== Danio rerio A0A0G2L974 (Filamin B) ==

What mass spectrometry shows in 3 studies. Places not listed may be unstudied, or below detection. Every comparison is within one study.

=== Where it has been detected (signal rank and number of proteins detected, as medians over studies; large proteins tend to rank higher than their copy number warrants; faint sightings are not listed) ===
larva: #980 of 6000 (1 study)
eye: #1100 of 2700 (1 study)
larval trunk: #1700 of 5700 (1 study)